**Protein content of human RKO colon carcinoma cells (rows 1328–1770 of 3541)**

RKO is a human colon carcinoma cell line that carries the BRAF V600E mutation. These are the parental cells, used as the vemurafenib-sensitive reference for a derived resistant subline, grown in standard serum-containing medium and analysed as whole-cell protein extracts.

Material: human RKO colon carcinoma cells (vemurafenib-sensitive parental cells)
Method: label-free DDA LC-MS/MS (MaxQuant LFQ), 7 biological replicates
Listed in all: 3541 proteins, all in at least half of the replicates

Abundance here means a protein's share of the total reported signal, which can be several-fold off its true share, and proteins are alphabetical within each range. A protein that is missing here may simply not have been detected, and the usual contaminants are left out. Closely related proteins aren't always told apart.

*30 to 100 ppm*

| gene | protein |
| --- | --- |
| AAMP | Angio-associated migratory cell protein |
| AARSD1 | Alanyl-tRNA editing protein Aarsd1 |
| AASDHPPT | L-aminoadipate-semialdehyde dehydrogenase-phosphopantetheinyl transferase |
| AATF | Protein AATF |
| ABCF3 | ATP-binding cassette sub-family F member 3 |
| ABHD10 | Palmitoyl-protein thioesterase ABHD10, mitochondrial |
| ABI1 | Abl interactor 1 |
| ACAA1 | 3-ketoacyl-CoA thiolase, peroxisomal |
| ACAD11 | Acyl-CoA dehydrogenase family member 11 |
| ACBD3 | Golgi resident protein GCP60 |
| ADGB | Androglobin |
| ADISSP | Adipose-secreted signaling protein |
| ADK | Adenosine kinase |
| ADNP | Activity-dependent neuroprotector homeobox protein |
| AGL | Glycogen debranching enzyme |
| AGO2 | Protein argonaute-2 |
| AHCYL1 | S-adenosylhomocysteine hydrolase-like protein 1 |
| AKR7A2 | Aflatoxin B1 aldehyde reductase member 2 |
| ALDH16A1 | Aldehyde dehydrogenase family 16 member A1 |
| AMPD2 | AMP deaminase 2 |
| ANKRD17 | Ankyrin repeat domain-containing protein 17 |
| ANXA11 | Annexin A11 |
| AP1B1 | AP-1 complex subunit beta-1 |
| AP1G1 | AP-1 complex subunit gamma-1 |
| APPL1 | DCC-interacting protein 13-alpha |
| AQR | RNA helicase aquarius |
| ARHGAP1 | Rho GTPase-activating protein 1 |
| ARHGEF7 | Rho guanine nucleotide exchange factor 7 |
| ARL8B | ADP-ribosylation factor-like protein 8B |
| ARPC1A | Actin-related protein 2/3 complex subunit 1A |
| ATP5MG | ATP synthase F(0) complex subunit g, mitochondrial |
| ATP5PB | ATP synthase peripheral stalk subunit b, mitochondrial |
| ATP6V1G1 | V-type proton ATPase subunit G 1 |
| ATP6V1H | V-type proton ATPase subunit H |
| ATXN2 | Ataxin-2 |
| BAG6 | Large proline-rich protein BAG6 |
| BAZ1A | Bromodomain adjacent to zinc finger domain protein 1A |
| BIRC6 | Dual E2 ubiquitin-conjugating enzyme/E3 ubiquitin-protein ligase BIRC6 |
| BTAF1 | TATA-binding protein-associated factor 172 |
| C8orf33 | UPF0488 protein C8orf33 |
| CALM3/CALM2/CALM1 | Calmodulin-3 |
| CARS1 | Cysteine--tRNA ligase, cytoplasmic |
| CASP4 | Caspase-4 |
| CBR3 | Carbonyl reductase [NADPH] 3 |
| CBX1 | Chromobox protein homolog 1 |
| CC2D1A | Coiled-coil and C2 domain-containing protein 1A |
| CCDC6 | Coiled-coil domain-containing protein 6 |
| CCDC86 | Coiled-coil domain-containing protein 86 |
| CDC123 | Translation initiation factor eIF2 assembly protein |
| CDC73 | Parafibromin |
| CDK5 | Cyclin-dependent kinase 5 |
| CDK7 | Cyclin-dependent kinase 7 |
| CDKN2AIP | CDKN2A-interacting protein |
| CEBPZ | CCAAT/enhancer-binding protein zeta |
| CFAP20 | Cilia- and flagella-associated protein 20 |
| CGAS | Cyclic GMP-AMP synthase |
| CHMP5 | Charged multivesicular body protein 5 |
| CIAO1 | Probable cytosolic iron-sulfur protein assembly protein CIAO1 |
| CIRBP | Cold-inducible RNA-binding protein |
| CIZ1 | Cip1-interacting zinc finger protein |
| CKMT1A | Creatine kinase U-type, mitochondrial |
| CLASP1 | CLIP-associating protein 1 |
| CLINT1 | Clathrin interactor 1 |
| CMPK1 | UMP-CMP kinase |
| CMTR1 | Cap-specific mRNA (nucleoside-2'-O-)-methyltransferase 1 |
| COMT | Catechol O-methyltransferase |
| COPS3 | COP9 signalosome complex subunit 3 |
| COPS5 | COP9 signalosome complex subunit 5 |
| COPS6 | COP9 signalosome complex subunit 6 |
| COPS7A | COP9 signalosome complex subunit 7a |
| CORO1A | Coronin-1A |
| COX4I1 | Cytochrome c oxidase subunit 4 isoform 1, mitochondrial |
| CPSF3 | Cleavage and polyadenylation specificity factor subunit 3 |
| CPSF7 | Cleavage and polyadenylation specificity factor subunit 7 |
| CPT2 | Carnitine O-palmitoyltransferase 2, mitochondrial |
| CRABP2 | Cellular retinoic acid-binding protein 2 |
| CRNKL1 | Crooked neck-like protein 1 |
| CSNK2A2 | Casein kinase II subunit alpha' |
| CSTB | Cystatin-B |
| CSTF3 | Cleavage stimulation factor subunit 3 |
| CTNNA1 | Catenin alpha-1 |
| CTR9 | RNA polymerase-associated protein CTR9 homolog |
| CUL4A | Cullin-4A |
| CWC15 | Spliceosome-associated protein CWC15 homolog |
| DCK | Deoxycytidine kinase |
| DCTN4 | Dynactin subunit 4 |
| DDRGK1 | DDRGK domain-containing protein 1 |
| DDT/DDTL | D-dopachrome decarboxylase |
| DDX24 | ATP-dependent RNA helicase DDX24 |
| DDX31 | ATP-dependent DNA helicase DDX31 |
| DDX50 | ATP-dependent RNA helicase DDX50 |
| DDX56 | Probable ATP-dependent RNA helicase DDX56 |
| DENR | Density-regulated protein |
| DHFR | Dihydrofolate reductase |
| DHRS7 | Dehydrogenase/reductase SDR family member 7 |
| DHX16 | Pre-mRNA-splicing factor ATP-dependent RNA helicase DHX16 |
| DHX29 | ATP-dependent RNA helicase DHX29 |
| DHX38 | Pre-mRNA-splicing factor ATP-dependent RNA helicase PRP16 |
| DIAPH1 | Protein diaphanous homolog 1 |
| DNAH8 | Dynein axonemal heavy chain 8 |
| DNAJA3 | DnaJ homolog subfamily A member 3, mitochondrial |
| DNAJC11 | DnaJ homolog subfamily C member 11 |
| DNAJC3 | DnaJ homolog subfamily C member 3 |
| DNTTIP2 | Deoxynucleotidyltransferase terminal-interacting protein 2 |
| DSTN | Destrin |
| EBP | 3-beta-hydroxysteroid-Delta(8),Delta(7)-isomerase |
| ECI2 | Enoyl-CoA delta isomerase 2 |
| EIF2B3 | Translation initiation factor eIF2B subunit gamma |
| EIF2B4 | Translation initiation factor eIF2B subunit delta |
| EIF3F | Eukaryotic translation initiation factor 3 subunit F |
| ERCC3 | General transcription and DNA repair factor IIH helicase/translocase subunit XPB |
| ERCC6L | DNA excision repair protein ERCC-6-like |
| ERI1 | 3'-5' exoribonuclease 1 |
| EXOSC8 | Exosome complex component RRP43 |
| FAF2 | FAS-associated factor 2 |
| FAM50A | Protein FAM50A |
| FASTKD2 | FAST kinase domain-containing protein 2, mitochondrial |
| FASTKD5 | FAST kinase domain-containing protein 5, mitochondrial |
| FBXO30 | F-box only protein 30 |
| FECH | Ferrochelatase, mitochondrial |
| FKBP1A | Peptidyl-prolyl cis-trans isomerase FKBP1A |
| FLOT1 | Flotillin-1 |
| GAR1 | H/ACA ribonucleoprotein complex subunit 1 |
| GATAD2B | Transcriptional repressor p66-beta |
| GCDH | Glutaryl-CoA dehydrogenase, mitochondrial |
| GHITM | Growth hormone-inducible transmembrane protein |
| GIPC1 | PDZ domain-containing protein GIPC1 |
| GIT1 | ARF GTPase-activating protein GIT1 |
| GMPR2 | GMP reductase 2 |
| GNAI3 | Guanine nucleotide-binding protein G(i) subunit alpha-3 |
| GNAS | Guanine nucleotide-binding protein G(s) subunit alpha isoforms short |
| GNL2 | Nucleolar GTP-binding protein 2 |
| GOLGA2 | Golgin subfamily A member 2 |
| GOLGA3 | Golgin subfamily A member 3 |
| GOLGB1 | Golgin subfamily B member 1 |
| GPKOW | G-patch domain and KOW motifs-containing protein |
| GRHPR | Glyoxylate reductase/hydroxypyruvate reductase |
| GRWD1 | Glutamate-rich WD repeat-containing protein 1 |
| GSK3B | Glycogen synthase kinase-3 beta |
| GTF2F1 | General transcription factor IIF subunit 1 |
| GTPBP1 | GTP-binding protein 1 |
| HBS1L | HBS1-like protein |
| HDAC2 | Histone deacetylase 2 |
| HDHD5 | Haloacid dehalogenase-like hydrolase domain-containing 5 |
| HEBP1 | Heme-binding protein 1 |
| HECTD1 | E3 ubiquitin-protein ligase HECTD1 |
| HELLS | Lymphoid-specific helicase |
| HEXIM1 | Protein HEXIM1 |
| HM13 | Signal peptide peptidase |
| HMGA2 | High mobility group protein HMGI-C |
| HMGN4 | High mobility group nucleosome-binding domain-containing protein 4 |
| HMGN5 | High mobility group nucleosome-binding domain-containing protein 5 |
| HMOX1 | Heme oxygenase 1 |
| HNRNPLL | Heterogeneous nuclear ribonucleoprotein L-like |
| HSD17B11 | Estradiol 17-beta-dehydrogenase 11 |
| IDH3A | Isocitrate dehydrogenase [NAD] subunit alpha, mitochondrial |
| IDH3G | Isocitrate dehydrogenase [NAD] subunit gamma, mitochondrial |
| IK | Protein Red |
| ILK | Scaffold protein ILK |
| IPO7 | Importin-7 |
| IPO8 | Importin-8 |
| IPO9 | Importin-9 |
| ISG15 | Ubiquitin-like protein ISG15 |
| ITGB6 | Integrin beta-6 |
| KDM1A | Lysine-specific histone demethylase 1A |
| KDM3B | Lysine-specific demethylase 3B |
| KDSR | 3-ketodihydrosphingosine reductase |
| KIF11 | Kinesin-like protein KIF11 |
| KLC1 | Kinesin light chain 1 |
| L2HGDH | L-2-hydroxyglutarate dehydrogenase, mitochondrial |
| LARS2 | Leucine--tRNA ligase, mitochondrial |
| LASP1 | LIM and SH3 domain protein 1 |
| LBR | Delta(14)-sterol reductase LBR |
| LEMD3 | Inner nuclear membrane protein Man1 |
| LIMA1 | LIM domain and actin-binding protein 1 |
| LMAN2 | Vesicular integral-membrane protein VIP36 |
| LONP2 | Lon protease homolog 2, peroxisomal |
| LPCAT1 | Lysophosphatidylcholine acyltransferase 1 |
| LRRC40 | Leucine-rich repeat-containing protein 40 |
| LSM14A | Protein LSM14 homolog A |
| LSM6 | U6 snRNA-associated Sm-like protein LSm6 |
| LUZP1 | Leucine zipper protein 1 |
| MAD2L1 | Mitotic spindle assembly checkpoint protein MAD2A |
| MAK16 | Protein MAK16 homolog |
| MAPRE1 | Microtubule-associated protein RP/EB family member 1 |
| MARCKSL1 | MARCKS-related protein |
| MBNL1 | Muscleblind-like protein 1 |
| MBOAT7 | Membrane-bound acylglycerophosphatidylinositol O-acyltransferase MBOAT7 |
| MEMO1 | Protein MEMO1 |
| MEPCE | 7SK snRNA methylphosphate capping enzyme |
| MFAP1 | Microfibrillar-associated protein 1 |
| MIPEP | Mitochondrial intermediate peptidase |
| MMS19 | MMS19 nucleotide excision repair protein homolog |
| MMUT | Methylmalonyl-CoA mutase, mitochondrial |
| MRM3 | rRNA methyltransferase 3, mitochondrial |
| MRPL13 | Large ribosomal subunit protein uL13m |
| MRPL15 | Large ribosomal subunit protein uL15m |
| MRPL19 | Large ribosomal subunit protein bL19m |
| MRPL21 | Large ribosomal subunit protein bL21m |
| MRPL3 | Large ribosomal subunit protein uL3m |
| MRPL37 | Large ribosomal subunit protein mL37 |
| MRPL45 | Large ribosomal subunit protein mL45 |
| MRPL9 | Large ribosomal subunit protein bL9m |
| MRPS17 | Small ribosomal subunit protein uS17m |
| MRPS18A | Large ribosomal subunit protein mL66 |
| MRPS2 | Small ribosomal subunit protein uS2m |
| MRPS22 | Small ribosomal subunit protein mS22 |
| MRPS25 | Small ribosomal subunit protein mS25 |
| MRPS27 | Small ribosomal subunit protein mS27 |
| MRPS31 | Small ribosomal subunit protein mS31 |
| MRPS34 | Small ribosomal subunit protein mS34 |
| MRPS9 | Small ribosomal subunit protein uS9m |
| MRRF | Ribosome-recycling factor, mitochondrial |
| MTA1 | Metastasis-associated protein MTA1 |
| NAA10 | N-alpha-acetyltransferase 10 |
| NAA25 | N-alpha-acetyltransferase 25, NatB auxiliary subunit |
| NAA50 | N-alpha-acetyltransferase 50 |
| NAV3 | Neuron navigator 3 |
| NCAPG | Condensin complex subunit 3 |
| NCAPH | Condensin complex subunit 2 |
| NDUFA12 | NADH dehydrogenase [ubiquinone] 1 alpha subcomplex subunit 12 |
| NDUFAF2 | NADH dehydrogenase [ubiquinone] 1 alpha subcomplex assembly factor 2 |
| NDUFB10 | NADH dehydrogenase [ubiquinone] 1 beta subcomplex subunit 10 |
| NDUFS2 | NADH dehydrogenase [ubiquinone] iron-sulfur protein 2, mitochondrial |
| NDUFS3 | NADH dehydrogenase [ubiquinone] iron-sulfur protein 3, mitochondrial |
| NEDD8 | Ubiquitin-like protein NEDD8 |
| NELFA | Negative elongation factor A |
| NELFE | Negative elongation factor E |
| NFKB1 | Nuclear factor NF-kappa-B p105 subunit |
| NHLRC2 | NHL repeat-containing protein 2 |
| NIP7 | 60S ribosome subunit biogenesis protein NIP7 homolog |
| NLE1 | Notchless protein homolog 1 |
| NLN | Neurolysin, mitochondrial |
| NOB1 | RNA-binding protein NOB1 |
| NOL7 | U3 small nucleolar RNA-associated protein NOL7 |
| NOL9 | Polynucleotide 5'-hydroxyl-kinase NOL9 |
| NOM1 | Nucleolar MIF4G domain-containing protein 1 |
| NOP14 | Nucleolar protein 14 |
| NOP16 | Nucleolar protein 16 |
| NOSIP | Nitric oxide synthase-interacting protein |
| NRDC | Nardilysin |
| NSA2 | Ribosome biogenesis protein NSA2 homolog |
| NSFL1C | NSFL1 cofactor p47 |
| NSUN5 | 28S rRNA (cytosine-C(5))-methyltransferase |
| NUDT21 | Cleavage and polyadenylation specificity factor subunit 5 |
| NUP37 | Nucleoporin Nup37 |
| NUP85 | Nuclear pore complex protein Nup85 |
| OGA | Protein O-GlcNAcase |
| OGFOD1 | Prolyl 3-hydroxylase OGFOD1 |
| OGT | UDP-N-acetylglucosamine--peptide N-acetylglucosaminyltransferase 110 kDa subunit |
| OSBPL8 | Oxysterol-binding protein-related protein 8 |
| OXSR1 | Serine/threonine-protein kinase OSR1 |
| PAF1 | RNA polymerase II-associated factor 1 homolog |
| PAK1IP1 | p21-activated protein kinase-interacting protein 1 |
| PCID2 | PCI domain-containing protein 2 |
| PCYOX1 | Prenylcysteine oxidase 1 |
| PCYT1A | Choline-phosphate cytidylyltransferase A |
| PDPR | Pyruvate dehydrogenase phosphatase regulatory subunit, mitochondrial |
| PDXK | Pyridoxal kinase |
| PELP1 | Proline-, glutamic acid- and leucine-rich protein 1 |
| PFKL | ATP-dependent 6-phosphofructokinase, liver type |
| PFN2 | Profilin-2 |
| PHIP | PH-interacting protein |
| PI4K2A | Phosphatidylinositol 4-kinase type 2-alpha |
| PICALM | Phosphatidylinositol-binding clathrin assembly protein |
| PIN1 | Peptidyl-prolyl cis-trans isomerase NIMA-interacting 1 |
| PITHD1 | PITH domain-containing protein 1 |
| PKN2 | Serine/threonine-protein kinase N2 |
| PLCG1 | 1-phosphatidylinositol 4,5-bisphosphate phosphodiesterase gamma-1 |
| PLOD1 | Procollagen-lysine,2-oxoglutarate 5-dioxygenase 1 |
| PLOD3 | Multifunctional procollagen lysine hydroxylase and glycosyltransferase LH3 |
| PLS3 | Plastin-3 |
| PMM2 | Phosphomannomutase 2 |
| PNO1 | RNA-binding protein PNO1 |
| POLD1 | DNA polymerase delta catalytic subunit |
| POLDIP2 | Polymerase delta-interacting protein 2 |
| POLR1A | DNA-directed RNA polymerase I subunit RPA1 |
| POLR1B | DNA-directed RNA polymerase I subunit RPA2 |
| POLR2E | DNA-directed RNA polymerases I, II, and III subunit RPABC1 |
| PPIF | Peptidyl-prolyl cis-trans isomerase F, mitochondrial |
| PPIG | Peptidyl-prolyl cis-trans isomerase G |
| PPIL4 | Peptidyl-prolyl cis-trans isomerase-like 4 |
| PPM1F | Protein phosphatase 1F |
| PPP1CB | Serine/threonine-protein phosphatase PP1-beta catalytic subunit |
| PPP1CC | Serine/threonine-protein phosphatase PP1-gamma catalytic subunit |
| PPP1R12A | Protein phosphatase 1 regulatory subunit 12A |
| PPP1R18 | Phostensin |
| PPP1R8 | Nuclear inhibitor of protein phosphatase 1 |
| PPP2R5D | Serine/threonine-protein phosphatase 2A 56 kDa regulatory subunit delta isoform |
| PPP4R3A | Serine/threonine-protein phosphatase 4 regulatory subunit 3A |
| PPP5C | Serine/threonine-protein phosphatase 5 |
| PPWD1 | Peptidylprolyl isomerase domain and WD repeat-containing protein 1 |
| PQBP1 | Polyglutamine-binding protein 1 |
| PRDX5 | Peroxiredoxin-5, mitochondrial |
| PREB | Guanine nucleotide-exchange factor SEC12 |
| PRKAR1A | cAMP-dependent protein kinase type I-alpha regulatory subunit |
| PRPF38B | Pre-mRNA-splicing factor 38B |
| PRPSAP2 | Phosphoribosyl pyrophosphate synthase-associated protein 2 |
| PRRC2A | Protein PRRC2A |
| PSMB2 | Proteasome subunit beta type-2 |
| PSMD9 | 26S proteasome non-ATPase regulatory subunit 9 |
| PSME4 | Proteasome activator complex subunit 4 |
| PSMG1 | Proteasome assembly chaperone 1 |
| PSMG2 | Proteasome assembly chaperone 2 |
| PTCD3 | Small ribosomal subunit protein mS39 |
| PTDSS1 | Phosphatidylserine synthase 1 |
| PTMA | Prothymosin alpha |
| PTRH2 | Peptidyl-tRNA hydrolase 2, mitochondrial |
| PUM1 | Pumilio homolog 1 |
| PURA | Transcriptional activator protein Pur-alpha |
| PWP1 | Periodic tryptophan protein 1 homolog |
| QNG1 | Queuosine 5'-phosphate N-glycosylase/hydrolase |
| RAB13 | Ras-related protein Rab-13 |
| RAB21 | Ras-related protein Rab-21 |
| RAB35 | Ras-related protein Rab-35 |
| RAB3GAP2 | Rab3 GTPase-activating protein non-catalytic subunit |
| RAB8A | Ras-related protein Rab-8A |
| RABGAP1 | Rab GTPase-activating protein 1 |
| RABL6 | Rab-like protein 6 |
| RAD21 | Double-strand-break repair protein rad21 homolog |
| RALA | Ras-related protein Ral-A |
| RB1 | Retinoblastoma-associated protein |
| RBM10 | RNA-binding protein 10 |
| RBM15 | RNA-binding protein 15 |
| RBM17 | Splicing factor 45 |
| RBM22 | Pre-mRNA-splicing factor RBM22 |
| RBM26 | RNA-binding protein 26 |
| RBM3 | RNA-binding protein 3 |
| RBX1 | E3 ubiquitin-protein ligase RBX1 |
| RCL1 | RNA 3'-terminal phosphate cyclase-like protein |
| RELA | Transcription factor p65 |
| RER1 | Protein RER1 |
| REXO4 | RNA exonuclease 4 |
| RHOT2 | Mitochondrial Rho GTPase 2 |
| RIPK2 | Receptor-interacting serine/threonine-protein kinase 2 |
| RNF40 | E3 ubiquitin-protein ligase BRE1B |
| RNMT | mRNA cap guanine-N(7) methyltransferase |
| ROMO1 | Reactive oxygen species modulator 1 |
| RPA2 | Replication protein A 32 kDa subunit |
| RPIA | Ribose-5-phosphate isomerase |
| RRM2B | Ribonucleoside-diphosphate reductase subunit M2 B |
| RRP7A | Ribosomal RNA-processing protein 7 homolog A |
| RTCA | RNA 3'-terminal phosphate cyclase |
| SACM1L | Phosphatidylinositol-3-phosphatase SAC1 |
| SAMM50 | Sorting and assembly machinery component 50 homolog |
| SCAF4 | SR-related and CTD-associated factor 4 |
| SCAMP3 | Secretory carrier-associated membrane protein 3 |
| SCCPDH | Saccharopine dehydrogenase-like oxidoreductase |
| SCD5 | Stearoyl-CoA desaturase 5 |
| SCYL1 | N-terminal kinase-like protein |
| SEC22B | Vesicle-trafficking protein SEC22b |
| SEC23IP | SEC23-interacting protein |
| SEC24B | Protein transport protein Sec24B |
| SH3BGRL3 | SH3 domain-binding glutamic acid-rich-like protein 3 |
| SHMT1 | Serine hydroxymethyltransferase, cytosolic |
| SKIC8 | Superkiller complex protein 8 |
| SLC16A1 | Monocarboxylate transporter 1 |
| SLC25A24 | Mitochondrial adenyl nucleotide antiporter SLC25A24 |
| SLC25A6 | ADP/ATP translocase 3 |
| SLC4A1AP | Kanadaptin |
| SLC7A5 | Large neutral amino acids transporter small subunit 1 |
| SMARCA4 | SWI/SNF-related matrix-associated actin-dependent regulator of chromatin subfamily A member 4 |
| SNRPB2 | U2 small nuclear ribonucleoprotein B'' |
| SNRPF | Small nuclear ribonucleoprotein F |
| SNX1 | Sorting nexin-1 |
| SNX3 | Sorting nexin-3 |
| SNX5 | Sorting nexin-5 |
| SPAG9 | C-Jun-amino-terminal kinase-interacting protein 4 |
| SPCS3 | Signal peptidase complex subunit 3 |
| SPOUT1 | 28S rRNA (uridine-N(3))-methyltransferase |
| SPR | Sepiapterin reductase |
| SPRY4 | Protein sprouty homolog 4 |
| SPTLC2 | Serine palmitoyltransferase 2 |
| SRP19 | Signal recognition particle 19 kDa protein |
| SRSF10 | Serine/arginine-rich splicing factor 10 |
| STAG2 | Cohesin subunit SA-2 |
| STK26 | Serine/threonine-protein kinase 26 |
| STOML2 | Stomatin-like protein 2, mitochondrial |
| STRN4 | Striatin-4 |
| STT3B | Dolichyl-diphosphooligosaccharide--protein glycosyltransferase subunit STT3B |
| STXBP3 | Syntaxin-binding protein 3 |
| SUCLA2 | Succinate--CoA ligase [ADP-forming] subunit beta, mitochondrial |
| SUMO2 | Small ubiquitin-related modifier 2 |
| SUPV3L1 | ATP-dependent RNA helicase SUPV3L1, mitochondrial |
| SURF6 | Surfeit locus protein 6 |
| SWAP70 | Switch-associated protein 70 |
| TBC1D15 | TBC1 domain family member 15 |
| TBL1XR1 | F-box-like/WD repeat-containing protein TBL1XR1 |
| TCF25 | Ribosome quality control complex subunit TCF25 |
| TDRD7 | Tudor domain-containing protein 7 |
| TECR | Very-long-chain enoyl-CoA reductase |
| TELO2 | Telomere length regulation protein TEL2 homolog |
| TEX10 | Testis-expressed protein 10 |
| THEM6 | Protein THEM6 |
| THOC2 | THO complex subunit 2 |
| THOC3 | THO complex subunit 3 |
| THOC6 | THO complex subunit 6 |
| THYN1 | Thymocyte nuclear protein 1 |
| TIMM23/TIMM23B | Mitochondrial import inner membrane translocase subunit Tim23 |
| TIMM44 | Mitochondrial import inner membrane translocase subunit TIM44 |
| TIMP1 | Metalloproteinase inhibitor 1 |
| TM9SF3 | Transmembrane 9 superfamily member 3 |
| TMED7 | Transmembrane emp24 domain-containing protein 7 |
| TMEM165 | Putative divalent cation/proton antiporter TMEM165 |
| TMEM214 | Transmembrane protein 214 |
| TPD52L2 | Tumor protein D54 |
| TPT1 | Translationally-controlled tumor protein |
| TRAF2 | TNF receptor-associated factor 2 |
| TRIP10 | Cdc42-interacting protein 4 |
| TRIP13 | Pachytene checkpoint protein 2 homolog |
| TRIR | Telomerase RNA component interacting RNase |
| TRMT1 | tRNA (guanine(26)-N(2))-dimethyltransferase |
| TRMT6 | tRNA (adenine(58)-N(1))-methyltransferase non-catalytic subunit TRM6 |
| TSN | Translin |
| TST | Thiosulfate sulfurtransferase |
| TUBG1/TUBG2 | Tubulin gamma-1 chain |
| TYMS | Thymidylate synthase |
| UBA2 | SUMO-activating enzyme subunit 2 |
| UBA3 | NEDD8-activating enzyme E1 catalytic subunit |
| UBE3A | Ubiquitin-protein ligase E3A |
| UBLCP1 | Ubiquitin-like domain-containing CTD phosphatase 1 |
| UBXN4 | UBX domain-containing protein 4 |
| UFL1 | E3 UFM1-protein ligase 1 |
| UGP2 | UTP--glucose-1-phosphate uridylyltransferase |
| UTP4 | U3 small nucleolar RNA-associated protein 4 homolog |
| UTP6 | U3 small nucleolar RNA-associated protein 6 homolog |
| VAC14 | Protein VAC14 homolog |
| VCPIP1 | Deubiquitinating protein VCPIP1 |
| VPS26A | Vacuolar protein sorting-associated protein 26A |
| VPS29 | Vacuolar protein sorting-associated protein 29 |
| VPS4B | Vacuolar protein sorting-associated protein 4B |
| VRK1 | Serine/threonine-protein kinase VRK1 |
| VWA8 | von Willebrand factor A domain-containing protein 8 |
| WDR18 | WD repeat-containing protein 18 |
| WDR46 | WD repeat-containing protein 46 |
| WDR55 | WD repeat-containing protein 55 |
| WDR6 | tRNA (34-2'-O)-methyltransferase regulator WDR6 |
| YWHAH | 14-3-3 protein eta |
| ZC3H14 | Zinc finger CCCH domain-containing protein 14 |
| ZC3H15 | Zinc finger CCCH domain-containing protein 15 |
| ZNF598 | E3 ubiquitin-protein ligase ZNF598 |
| ZNF706 | Zinc finger protein 706 |
| ZRANB2 | Zinc finger Ran-binding domain-containing protein 2 |